Gamma-tocopherol

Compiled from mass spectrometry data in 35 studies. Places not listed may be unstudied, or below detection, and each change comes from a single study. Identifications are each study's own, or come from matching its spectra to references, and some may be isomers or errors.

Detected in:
* blood plasma (Homo sapiens): 7 studies
* blood serum (Homo sapiens): 4 studies
* blood serum (Mus musculus): 3 studies
* embryo (Hordeum vulgare): 2 studies
* liver (Mus musculus): 2 studies
* cultured cells (Acinetobacter johnsonii): 1 study
* cultured cells (Acinetobacter radioresistens): 1 study
* inflorescence (Arabidopsis thaliana): 1 study
* leaf (Arabidopsis thaliana): 1 study
* root (Arabidopsis thaliana): 1 study
* whole body (Drosophila melanogaster): 1 study
* head (Drosophila melanogaster): 1 study
* feces (Felis catus): 1 study
* cerebrospinal fluid (Homo sapiens): 1 study
* breast milk (Homo sapiens): 1 study
* liver (Homo sapiens): 1 study
* feces (Homo sapiens): 1 study
* rectal tumor (Homo sapiens): 1 study
* leaf (Lactuca sativa): 1 study
* seed (Lens culinaris): 1 study
* kidney (Mus musculus): 1 study
* lung (Mus musculus): 1 study
* small intestine contents (Mus musculus): 1 study
* cecal contents (Mus musculus with Clostridium sporogenes): 1 study
* feces (Mus musculus with Clostridium sporogenes): 1 study
* urine (Mus musculus): 1 study
* cecal contents (Mus musculus with Bacteroides thetaiotaomicron with Clostridium sporogenes with Escherichia coli): 1 study
* cecal contents (Mus musculus with Bacteroides thetaiotaomicron with Clostridium sporogenes with Escherichia coli with Clostridioides difficile): 1 study
* blood plasma (Mus musculus): 1 study
* feces (Mus musculus): 1 study
* whole plant (Oryza sativa): 1 study
* leaf (Panicum maximum): 1 study
* esophageal epithelium (Rattus norvegicus): 1 study
* feces (Sus scrofa): 1 study
* feces (Sus scrofa with Escherichia coli): 1 study
* seed (Vigna unguiculata): 1 study
* feces (microbial community with Canis lupus familiaris): 1 study

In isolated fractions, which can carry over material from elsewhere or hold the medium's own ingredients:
* cultured cells, culture medium (Acinetobacter johnsonii): 1 study
* cultured cells, culture medium (Acinetobacter radioresistens): 1 study

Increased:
* serum of 6-week-old female CB-17 SCID mice | high-fat diet vs normal diet | 2.2x (n=5)